Multidrug efflux system ATP-binding protein Rv1218c (Rv1218c) in Mycobacterium tuberculosis

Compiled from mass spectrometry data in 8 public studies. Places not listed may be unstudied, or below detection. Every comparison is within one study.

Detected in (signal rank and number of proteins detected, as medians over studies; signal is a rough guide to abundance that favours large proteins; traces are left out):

cultured cells	#830 of 2500 (7 studies, 360 to 1100)

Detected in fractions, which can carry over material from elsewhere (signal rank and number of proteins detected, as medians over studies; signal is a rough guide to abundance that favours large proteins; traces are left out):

cultured cells, culture medium	#140 of 730 (1 study)

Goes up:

cell lysate of Mycobacterium tuberculosis clinical isolate S169 cultures | acid stress pH 4.5 vs pH 6.5 | 2.1-fold (n=3)